Title: Plasmodium falciparum PF3D7_1342400, Casein kinase II subunit beta [Q8IDR5]

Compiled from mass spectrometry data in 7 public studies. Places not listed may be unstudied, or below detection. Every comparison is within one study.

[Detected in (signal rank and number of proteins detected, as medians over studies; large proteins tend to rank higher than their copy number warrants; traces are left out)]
gametocytes [no. 400 of 4300 (1 study)]
cultured cells [no. 710 of 3500 (3 studies, 210 to 1600)]
asexual blood stage (Plasmodium falciparum with Homo sapiens) [no. 1100 of 5900 (1 study)]
stage V gametocytes [no. 1200 of 2300 (1 study)]
cultured cells (Plasmodium falciparum with Homo sapiens) [no. 1300 of 2500 (1 study)]

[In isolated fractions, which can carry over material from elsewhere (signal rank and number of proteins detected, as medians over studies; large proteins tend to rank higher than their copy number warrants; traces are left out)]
gametocytes, 25-35% sucrose fraction [no. 430 of 1600 (1 study)]